Heptacosane

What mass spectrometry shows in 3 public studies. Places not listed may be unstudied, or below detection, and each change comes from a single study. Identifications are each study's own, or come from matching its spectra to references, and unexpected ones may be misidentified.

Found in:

  leaf (Populus tremula x Populus tremuloides)	1 study
  anther (Zea mays)	1 study

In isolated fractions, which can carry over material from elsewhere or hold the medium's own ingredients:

  leaf, apoplastic fluid (Arabidopsis thaliana)	1 study

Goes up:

  2.0% PEG6000 vs no PEG6000 in wild type, in leaves of in vitro cultured hybrid aspen T89 shoots: 22x (n=5)
  2.0% PEG6000 vs no PEG6000 in AtGolS2 line 5, in leaves of in vitro cultured hybrid aspen T89 shoots: 11x (n=5)
  2.0% PEG6000 vs no PEG6000 in AtGolS2 line 14, in leaves of in vitro cultured hybrid aspen T89 shoots: 11x (n=5)